UL45 Envelope protein UL45 in Human herpesvirus 1 [P10229]

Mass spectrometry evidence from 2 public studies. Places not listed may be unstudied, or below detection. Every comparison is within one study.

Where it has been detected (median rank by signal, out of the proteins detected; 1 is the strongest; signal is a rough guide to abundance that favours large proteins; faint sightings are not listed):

  iPSC-derived neurons (Homo sapiens with Human gammaherpesvirus 4) — no. 1700 of 8400 (1 study)
  monocyte-derived mature dendritic cells (Homo sapiens with Human alphaherpesvirus 1) — no. 1800 of 3900 (1 study)
  mature monocyte-derived dendritic cells (Homo sapiens with human herpesvirus 2) — no. 2000 of 3800 (1 study)
  monocyte-derived mature dendritic cells (Homo sapiens with Human alphaherpesvirus 2) — no. 2000 of 3900 (1 study)
  mature monocyte-derived dendritic cells (Homo sapiens with human herpesvirus 1) — no. 2200 of 3800 (1 study)
  iPSC-derived neurons (Homo sapiens with Human alphaherpesvirus 1) — no. 4600 of 8400 (1 study)

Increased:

  human iPSC-derived (KOLF2.1J) neurons differentiated for 21 days | HSV-1 (MOI 0.1, 5 days) vs mock infection | 19x (n=3)
  human iPSC-derived (KOLF2.1J) neurons differentiated for 21 days | HSV-1 (MOI 1, 5 days) vs mock infection | 17x (n=3)
  human iPSC-derived (KOLF2.1J) neurons differentiated for 21 days | HSV-1 (MOI 5, 5 days) vs mock infection | 16x (n=3)
  monocyte-derived mature dendritic cells generated in culture from human blood | HSV-1 infection (8 h) vs mock infection | quantified only in HSV-1 8 h (n=3)